## CISD1 (CDGSH iron-sulfur domain-containing protein 1), Homo sapiens [Q9NZ45] (entries 1 to 235 of 943)

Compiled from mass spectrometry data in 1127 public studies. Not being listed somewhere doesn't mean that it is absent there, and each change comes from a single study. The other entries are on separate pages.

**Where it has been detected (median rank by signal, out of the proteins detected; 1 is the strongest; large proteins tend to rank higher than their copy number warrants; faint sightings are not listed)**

* interventricular septum  #190 of 5400 (1 study)
* type 2 skeletal muscle fibers  #120 of 1900 (1 study)
* left atrium  #200 of 5300 (1 study)
* telencephalic organoids  #220 of 5900 (1 study)
* right atrial appendage  #190 of 3900 (1 study)
* cerebral cortex  #220 of 5500 (5 studies, 120 to 870)
* prostate tumor orthograft (Homo sapiens with Mus musculus)  #170 of 3000 (1 study)
* type 1 skeletal muscle fibers  #140 of 1900 (1 study)
* left ventricle  #240 of 5000 (5 studies, 200 to 290)
* muscle-tendon tissue  #190 of 3000 (1 study)
* brainstem  #220 of 4000 (1 study)
* occipital artery  #230 of 4200 (1 study)
* 2-cell embryo  #310 of 6100 (1 study)
* sensorimotor cortex  #240 of 3200 (1 study)
* right atrium  #310 of 5200 (2 studies, 220 to 400)
* cardiac organoids  #330 of 5200 (2 studies, 320 to 340)
* jejunal enterocytes  #360 of 6200 (1 study)
* prefrontal cortex  #330 of 5000 (2 studies, 180 to 480)
* middle temporal gyrus  #270 of 3200 (1 study)
* neurons  #360 of 5800 (1 study)
* myocardium  #270 of 2800 (1 study)
* soleus muscle  #350 of 4700 (2 studies, 350 to 360)
* germinal vesicle oocytes  #400 of 6000 (1 study)
* hippocampus  #340 of 4100 (4 studies, 100 to 940)
* temporal artery  #360 of 4200 (1 study)
* right ventricle myocardium  #290 of 2600 (1 study)
* MDA-MB-415 cells  #360 of 4000 (1 study)
* left atrial appendage  #270 of 2200 (1 study)
* blastocyst  #450 of 5800 (1 study)
* double-positive cells  #450 of 5800 (1 study)
* heart left ventricle  #330 of 3100 (5 studies, 250 to 570)
* pancreatic ductal adenocarcinoma xenograft (Homo sapiens with Mus musculus)  #320 of 2800 (1 study)
* occipital cortex  #380 of 3800 (1 study)
* dentate gyrus  #440 of 4900 (1 study)
* temporal cortex  #440 of 4800 (2 studies, 230 to 640)
* left ventricle myocardium  #330 of 2700 (3 studies, 300 to 330)
* K029A cells  #520 of 6600 (1 study)
* temporal lobe  #400 of 3800 (1 study)
* skeletal muscle fibers  #300 of 2200 (7 studies, 160 to 420)
* cerebellum  #400 of 3700 (5 studies, 150 to 1200)
* pheochromocytoma cells  #400 of 3600 (1 study)
* sperm  #380 of 3200 (8 studies, middle half 310 to 590)
* frontal cortex  #420 of 3500 (6 studies, 98 to 2300)
* hippocampal graft (Homo sapiens with Mus musculus)  #620 of 7600 (1 study)
* MEG-01 cells  #610 of 7300 (2 studies, 350 to 860)
* parietal cortex  #450 of 3700 (1 study)
* anterior lens capsule  #560 of 5500 (1 study)
* high-grade glioma  #510 of 4600 (1 study)
* retina  #490 of 4100 (2 studies, 460 to 510)
* HCC1937 cells  #490 of 4100 (1 study)
* glioblastoma primary cells  #440 of 3200 (1 study)
* intestine  #360 of 2200 (1 study)
* primary hepatocytes  #550 of 4900 (3 studies, 520 to 580)
* brain  #540 of 4700 (5 studies, 120 to 1300)
* bile duct  #550 of 4600 (1 study)
* colorectal cancer organoids  #640 of 6200 (3 studies, 590 to 2700)
* amygdala  #340 of 1700 (1 study)
* jejunal mucosa  #660 of 6400 (1 study)
* QH cells  #520 of 3500 (1 study)
* iPSC-derived cardiomyocytes  #590 of 4600 (6 studies, 140 to 1200)
* kidney cortex  #600 of 4600 (2 studies, 380 to 820)
* meninges  #440 of 2400 (1 study)
* induced hepatocytes  #680 of 5900 (1 study)
* skeletal muscle  #410 of 2100 (17 studies, middle half 300 to 480)
* heart  #470 of 2800 (5 studies, 200 to 770)
* HEK293T cells (Homo sapiens with Severe acute respiratory syndrome coronavirus 2)  #660 of 5200 (1 study)
* jejunal enteroids  #760 of 6700 (1 study)
* craniopharyngioma  #570 of 3600 (1 study)
* kidney  #500 of 2700 (10 studies, middle half 460 to 1200)
* cardiac microtissue  #550 of 3300 (1 study)
* iPSC-derived midbrain dopaminergic neurons  #800 of 6800 (2 studies, 460 to 1100)
* olfactory bulb  #540 of 3000 (2 studies, 410 to 680)
* SK-N-BE(2) cells  #750 of 5600 (1 study)
* hepatocytes  #620 of 3500 (7 studies, 460 to 1200)
* appendix  #470 of 2000 (1 study)
* pancreatic β-like cell spheroids  #510 of 2400 (1 study)
* hepatocyte spheroids  #600 of 3200 (3 studies, 360 to 670)
* HepaRG cells  #500 of 2200 (3 studies, 350 to 1200)
* cerebellar cortex  #410 of 1500 (1 study)
* mobilized peripheral blood CD34+ cells  #970 of 8300 (1 study)
* perirhinal cortex  #750 of 4900 (1 study)
* ileum  #640 of 3500 (1 study)
* Huh7 xenograft tumor (Homo sapiens with Mus musculus)  #710 of 4400 (1 study)
* H460 cells  #760 of 4800 (2 studies, 570 to 950)
* meningioma  #520 of 2100 (1 study)
* substantia nigra  #640 of 3200 (4 studies, 440 to 1300)
* premotor cortex  #700 of 3700 (1 study)
* SK-N-BE(2) cells (Homo sapiens with Human alphaherpesvirus 3)  #880 of 5600 (1 study)
* dorsolateral prefrontal cortex  #630 of 2800 (1 study)
* ERα-CALUX cells  #820 of 4700 (1 study)
* white matter  #530 of 2000 (6 studies, 430 to 1300)
* nasal epithelium ALI culture (Homo sapiens with Severe acute respiratory syndrome coronavirus 2)  #790 of 4300 (1 study)
* cerebral organoids  #940 of 6100 (6 studies, 860 to 1500)
* teratoma  #710 of 3400 (1 study)
* patient-derived tumoroids  #1000 of 6600 (1 study)
* patient-derived glioblastoma cells  #780 of 4100 (1 study)
* stem cell-derived cardiomyocyte aggregates  #780 of 4000 (1 study)
* LPS141 cells  #1000 of 6600 (1 study)
* nasal epithelium ALI culture  #810 of 4300 (1 study)
* skin tumor  #1000 of 6500 (1 study)
* OPM-2 cells  #1100 of 8100 (1 study)
* leukemic stem/progenitor cells  #1100 of 7800 (1 study)
* iPSC-derived cardioids  #860 of 4600 (1 study)
* KMS-34 cells  #880 of 4700 (1 study)
* CA1 region of hippocampus  #940 of 5300 (1 study)
* OVCAR-3 cells  #1100 of 7300 (3 studies, 1100 to 2400)
* motor cortex  #730 of 3000 (1 study)
* PeTa cells  #810 of 3700 (1 study)
* LP-1 cells  #1200 of 8100 (1 study)
* RPMI-8226 cells  #940 of 4900 (3 studies, 610 to 1100)
* WaGa cells (Homo sapiens with Merkel cell polyomavirus)  #880 of 4200 (1 study)
* DKFZ-BT66 cells  #1000 of 5700 (1 study)
* entorhinal cortex  #950 of 4800 (1 study)
* MKL-1 cells (Homo sapiens with Merkel cell polyomavirus)  #870 of 3900 (1 study)
* NUGC-4 cells  #670 of 2300 (1 study)
* U-87 MG cells  #1200 of 7900 (2 studies, 1000 to 1400)
* adrenal gland  #1100 of 6300 (3 studies, 680 to 4600)
* MNT-1 cells  #1100 of 5800 (2 studies, 620 to 1500)
* thyroid  #660 of 2200 (1 study)
* iPSC-derived midbrain progenitor cells  #1200 of 6700 (1 study)
* 22Rv1 cells  #1000 of 5100 (9 studies, middle half 660 to 1300)
* kidney tubulointerstitium  #1200 of 6800 (1 study)
* iPSC-derived cardiac cells  #1200 of 6800 (1 study)
* Ramos cells  #1100 of 5400 (4 studies, 900 to 1900)
* liver spheroids  #880 of 3700 (2 studies, 640 to 1100)
* AMO-1 cells  #1100 of 5300 (1 study)
* medulla oblongata  #790 of 2900 (1 study)
* OV231 cells  #1200 of 7200 (1 study)
* B-ALL cells  #630 of 1800 (1 study)
* NCI-H1975 cells  #1300 of 7900 (1 study)
* HMy2.C1R cells  #1300 of 7700 (1 study)
* air-liquid interface bronchial epithelial cultures (Homo sapiens with Rhinovirus C)  #660 of 1900 (1 study)
* iPSC-derived neurons  #1200 of 6800 (6 studies, 850 to 2500)
* bone marrow plasma cells  #1100 of 4900 (2 studies, 630 to 1500)
* granulosa cells  #890 of 3400 (3 studies, 700 to 1600)
* kidney organoids  #950 of 3800 (2 studies, 680 to 1200)
* alveolar type 2 epithelial cells  #780 of 2600 (1 study)
* head and neck squamous cell carcinoma tumor  #1500 of 9200 (1 study)
* pancreatic islets  #1100 of 4700 (3 studies, 980 to 2700)
* HEK293 Flp-In cells  #1400 of 8400 (1 study)
* HD-MB03 cells  #1000 of 4300 (2 studies, 880 to 1200)
* ovarian tumor  #1400 of 7300 (3 studies, 780 to 2000)
* prostate cancer cells  #1500 of 8400 (2 studies, 1400 to 1500)
* valve interstitial cells  #1400 of 7600 (1 study)
* diffuse intrinsic pontine glioma cells  #820 of 2600 (1 study)
* iPSC-derived dopaminergic neurons  #1500 of 8800 (1 study)
* paraganglioma  #950 of 3500 (1 study)
* placental villi (Homo sapiens with Zika virus)  #920 of 3200 (1 study)
* N/TERT-1 keratinocytes  #1300 of 6900 (1 study)
* peripheral blood leukocytes  #1000 of 4100 (1 study)
* olfactory mucosa  #950 of 3300 (1 study)
* colon  #1100 of 4300 (7 studies, 540 to 2300)
* MCF7-TR cells  #590 of 1300 (1 study)
* A431 cells  #1500 of 7900 (3 studies, 870 to 3000)
* retinal pigment epithelium  #1400 of 7100 (1 study)
* oocytes  #720 of 1900 (1 study)
* EBC-1 cells  #1200 of 5000 (2 studies, 1100 to 1200)
* amniotic fluid cells  #870 of 2700 (1 study)
* visceral adipose tissue  #830 of 2500 (1 study)
* ileal surface epithelium  #540 of 1100 (1 study)
* HaCaT cells  #960 of 3200 (8 studies, middle half 820 to 1600)
* microglia  #1400 of 7200 (1 study)
* liver  #1200 of 4800 (18 studies, middle half 880 to 1500)
* stratum corneum  #1000 of 3500 (1 study)
* LNCaP cells  #1400 of 6100 (6 studies, 480 to 3600)
* prostate cancer organoids  #1500 of 7100 (1 study)
* liver metastasis  #1500 of 7000 (1 study)
* MKN45 cells  #860 of 2400 (1 study)
* SK-N-BE(2)-C cells  #1200 of 4700 (1 study)
* PEO1 cells  #1400 of 6300 (1 study)
* tonsil  #1200 of 5000 (1 study)
* fibroblasts (Homo sapiens with Human betaherpesvirus 5)  #1500 of 6900 (1 study)
* PC-3 cells  #1400 of 6400 (9 studies, middle half 1200 to 1600)
* thoracic aorta  #1400 of 6800 (1 study)
* semen  #740 of 1800 (1 study)
* Expi293F cells  #1000 of 3400 (1 study)
* enteroids  #1400 of 6300 (1 study)
* NCI-H2030 cells  #1300 of 5600 (2 studies, 1200 to 1500)
* H4 neuroglioma cells  #1100 of 3500 (1 study)
* CD4+CCR6+ T cells  #1300 of 5000 (1 study)
* induced neurons  #1500 of 6700 (4 studies, 1000 to 1700)
* Capan-2 cells  #1100 of 3700 (2 studies, 670 to 1500)
* astrocytes (Homo sapiens with Human immunodeficiency virus 1 with Severe acute respiratory syndrome coronavirus 2)  #1400 of 5600 (1 study)
* tubulointerstitium  #650 of 1300 (1 study)
* pancreas  #1200 of 4500 (5 studies, 860 to 4400)
* placental villi  #1000 of 3200 (1 study)
* BLM cells  #1600 of 7700 (1 study)
* Huh7 cells  #1600 of 7200 (11 studies, middle half 1300 to 2100)
* cervical squamous cell carcinoma cells  #1500 of 6300 (1 study)
* femoral artery  #1100 of 3600 (1 study)
* 293T cells  #1700 of 7600 (1 study)
* A549 cells (Homo sapiens with Influenza A virus)  #1600 of 7100 (4 studies, 1000 to 2200)
* iPSC-derived microglia  #1400 of 5000 (2 studies, 840 to 1900)
* ovary  #1200 of 3600 (2 studies, 1100 to 1200)
* HepAD38 cells  #1300 of 4400 (1 study)
* iPSC-derived myoblasts  #1400 of 5700 (1 study)
* Caco-2 cells  #1400 of 5200 (5 studies, 540 to 3700)
* 293T cells (Homo sapiens with Severe acute respiratory syndrome coronavirus 2)  #1700 of 7600 (1 study)
* brain organoids (Homo sapiens with Oropouche virus)  #1400 of 5200 (1 study)
* OECM-1 cells  #1600 of 6700 (1 study)
* CD34+ hematopoietic stem/progenitor cells  #1600 of 7000 (1 study)
* aortic valve  #1200 of 3800 (1 study)
* HFE145 cells  #960 of 2400 (1 study)
* HL-60 cells  #1400 of 5400 (5 studies, 940 to 2500)
* HFF-1 cells (Homo sapiens with Human betaherpesvirus 5)  #1400 of 5100 (1 study)
* Jurkat cells  #1500 of 5900 (16 studies, middle half 1100 to 2000)
* KYSE-270 cells  #1800 of 8300 (1 study)
* cortical organoids  #1500 of 5500 (2 studies, 830 to 2100)
* NCI-H660 cells  #1900 of 9500 (1 study)
* OMM2.5 cells  #1200 of 3400 (1 study)
* pluripotent stem cell-derived neurons  #1300 of 4100 (1 study)
* SaOS-2 cells  #1500 of 5400 (2 studies, 950 to 2000)
* SW620 cells  #1600 of 6500 (5 studies, 900 to 2200)
* endothelial colony forming cells  #1800 of 8300 (1 study)
* LM3 cells  #1500 of 5300 (1 study)
* LS1034 cells  #1800 of 7900 (1 study)
* cultured cancer cells  #1800 of 8300 (1 study)
* AsPC-1 cells  #1700 of 6700 (1 study)
* astrocytes (Homo sapiens with Severe acute respiratory syndrome coronavirus 2)  #1500 of 5600 (1 study)
* skin  #1300 of 4100 (6 studies, 880 to 2600)
* amnion  #940 of 2100 (1 study)
* thyroid gland  #1300 of 4100 (2 studies, 1200 to 1500)
* bladder cancer cell lines  #1400 of 4900 (1 study)
* K562 cells  #1600 of 6200 (20 studies, middle half 960 to 2400)
* T47D cells  #1300 of 3800 (7 studies, 240 to 3700)
* colorectal tumor  #1300 of 4000 (5 studies, 1200 to 2600)
* pancreatic tumor  #1500 of 5100 (4 studies, 1200 to 1600)
* RC-K8 cells  #1800 of 7800 (1 study)
* LGG275 astrocytoma cells  #1500 of 5300 (1 study)
* pancreatic tumor epithelium  #1200 of 3200 (1 study)
* THP-1 cells (Homo sapiens with Semliki Forest virus)  #1500 of 4900 (1 study)
* TT cells  #1900 of 8100 (1 study)
* MM.1S cells  #1600 of 5600 (8 studies, middle half 980 to 2100)
* T-REx-293 cells  #1800 of 7100 (2 studies, 1400 to 2200)
* CuFi-5 cells  #1300 of 3700 (1 study)